## procollagen-proline 4-dioxygenase (Os10g0413500) in Oryza sativa

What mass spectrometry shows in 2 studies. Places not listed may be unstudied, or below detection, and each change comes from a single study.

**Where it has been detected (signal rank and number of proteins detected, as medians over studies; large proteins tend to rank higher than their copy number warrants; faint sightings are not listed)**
* seed — rank 2000 of 6000 (1 study)
* leaf — rank 4100 of 7700 (2 studies, 3800 to 4300)

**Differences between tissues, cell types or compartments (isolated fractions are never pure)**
* seed vs leaf, in Oryza sativa: 2.8x higher (n=3)